Title: RNA polymerase II transcriptional coactivator (Ssb-c31a), Drosophila melanogaster

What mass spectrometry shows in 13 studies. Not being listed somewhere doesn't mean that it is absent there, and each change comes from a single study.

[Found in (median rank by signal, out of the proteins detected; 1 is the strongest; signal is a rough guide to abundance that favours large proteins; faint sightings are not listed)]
S2R+ cells: rank 910 of 4200 (1 study)
prepupa: rank 1400 of 6900 (1 study)
testis: rank 1400 of 5700 (1 study)
head: rank 1300 of 5300 (3 studies, 1200 to 2600)
S2 cells: rank 800 of 1400 (1 study)
S2 cells (Drosophila melanogaster with Cricket paralysis virus): rank 810 of 1400 (1 study)
whole body: rank 1600 of 4900 (2 studies, 1500 to 1800)
preblastoderm embryo extract: rank 1200 of 2500 (1 study)
embryo: rank 980 of 1600 (1 study)
larva: rank 1800 of 5100 (2 studies, 1500 to 2100)

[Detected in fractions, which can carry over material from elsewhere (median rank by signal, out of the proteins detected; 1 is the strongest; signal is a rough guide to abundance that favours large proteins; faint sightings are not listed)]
L2-4 cells, final pellet: rank 81 of 3300 (1 study)
L2-4 cells, membranes: rank 500 of 3900 (1 study)
L2-4 cells, cytoplasm: rank 480 of 3300 (1 study)
L2-4 cells, chromatin: rank 490 of 3400 (1 study)
embryo, nucleus: rank 620 of 3600 (1 study)
L2-4 cells, soluble nuclear extract: rank 650 of 3800 (1 study)

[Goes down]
Fl(2)d knockdown vs lacZ control knockdown — Drosophila S2R+ cells — 1.5-fold (n=4)